Phospholipid changes in human T-47D breast cancer cells after seven days of giredestrant

Giredestrant is an oral selective estrogen receptor degrader in clinical development for ER-positive breast cancer. T-47D cells were exposed to 1 nM giredestrant or DMSO vehicle for seven days, and their phospholipids were measured by shotgun lipidomics. The work asks whether endocrine blockade enriches membranes in polyunsaturated fatty acids and so primes cells for ferroptosis. The study found the resulting lipid peroxidation to depend on a peroxisomal AGPAT3 pathway rather than the classical ACSL4 route.

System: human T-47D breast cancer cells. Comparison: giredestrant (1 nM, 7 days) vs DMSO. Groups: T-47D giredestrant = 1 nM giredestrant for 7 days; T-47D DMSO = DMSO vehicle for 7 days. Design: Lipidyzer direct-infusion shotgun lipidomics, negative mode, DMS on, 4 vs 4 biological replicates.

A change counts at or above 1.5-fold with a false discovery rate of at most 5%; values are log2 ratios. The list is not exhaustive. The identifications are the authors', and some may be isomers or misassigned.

Of 251 compounds tested, 46 were higher and 17 lower in “T-47D giredestrant” than in “T-47D DMSO”.

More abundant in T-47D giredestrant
PC 16:0_20:4: +1.2, 4/4 agree; PC 16:0_20:5: +1.2, 4/4 agree; PE 15:0_20:4: +1.2, 4/4 agree; PC 18:0_20:5: +1.2, 4/4 agree; PC 18:0_20:4: +1.1, 4/4 agree; PC 18:1_20:5: +1.1, 4/4 agree; PE O-16:0_20:4: +1.1, 4/4 agree; PC 18:1_20:4: +1.1, 4/4 agree; LPC 20:4: +1.1, 4/4 agree; PC 16:0_20:3: +1.0, 4/4 agree; PC 14:0_20:4: +1.0, 4/4 agree; PC 18:1_20:3: +0.9, 4/4 agree; PC 15:0_18:2: +0.9, 4/4 agree; PC 20:0_20:4: +0.9, 4/4 agree; PE O-16:0_22:5: +0.9, 4/4 agree; PE 18:1_20:4: +0.9, 4/4 agree; PE O-18:0_20:4: +0.9, 4/4 agree.
LPE 20:4: +0.9, 4/4 agree; PC 18:0_20:3: +0.8, 4/4 agree; PE 16:0_20:4: +0.8, 4/4 agree; PE 14:0_22:4: +0.8, 4/4 agree; PC 18:2_20:4: +0.8, 4/4 agree; PE P-18:1_20:4: +0.8, 4/4 agree; PC 17:0_18:2: +0.8, 4/4 agree; PE P-18:0_20:4: +0.8, 4/4 agree; PC 15:0_20:4: +0.8, 4/4 agree; PE 18:2_20:4: +0.8, 4/4 agree; PE 17:0_20:4: +0.7, 4/4 agree; PE P-18:1_20:5: +0.7, 4/4 agree; PE O-16:0_20:3: +0.7, 4/4 agree; PC 14:0_20:3: +0.7, 4/4 agree; PE O-18:0_20:5: +0.7, 4/4 agree; PE P-18:1_22:4: +0.7, 4/4 agree; PE 18:1_20:5: +0.7, 4/4 agree.
PC 17:0_20:4: +0.7, 4/4 agree; PE O-18:0_22:5: +0.7, 4/4 agree; PE P-16:0_22:4: +0.7, 4/4 agree; PE O-18:0_20:3: +0.6, 4/4 agree; PC 16:0_22:5: +0.6, 4/4 agree; PE 16:0_22:4: +0.6, 4/4 agree; PE P-18:1_18:2: +0.6, 4/4 agree; PE 14:0_20:4: +0.6, 4/4 agree; PE O-18:0_22:4: +0.6, 4/4 agree; PE 18:1_20:3: +0.6, 4/4 agree; PE P-16:0_20:4: +0.6, 4/4 agree; PE P-18:1_22:5: +0.6, 4/4 agree.

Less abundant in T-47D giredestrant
PE 18:0_20:1: -1.0, 4/4 agree; PE 18:1_20:1: -0.9, 4/4 agree; PE P-16:0_20:1: -0.9, 3/3 agree; PE 18:1_22:1: -0.9, 4/4 agree; PC 14:0_20:1: -0.8, 4/4 agree; PE 16:0_20:1: -0.8, 4/4 agree; PC 18:1_22:1: -0.8, 4/4 agree; PC 18:1_20:1: -0.8, 4/4 agree; LPE 20:1: -0.7, 4/4 agree; PE 18:0_16:1: -0.7, 4/4 agree; PC 16:0_22:1: -0.7, 4/4 agree; PC 16:0_20:1: -0.7, 4/4 agree; PE P-18:0_20:1: -0.7, 4/4 agree; PC 16:1_20:0: -0.7, 4/4 agree; PC 18:1_20:0: -0.6, 4/4 agree; PC 18:0_20:1: -0.6, 4/4 agree; PC 14:0_14:0: -0.6, 4/4 agree.

Species carrying arachidonate (20:4) or eicosapentaenoate (20:5) dominate the increases in both PC and PE, together with LPC 20:4 and LPE 20:4. The decreases are mostly species with gondoic (20:1) or erucic (22:1) chains, such as PE 18:0_20:1 and PE 18:1_22:1, which points to less elongated monounsaturated fatty acid in the membranes.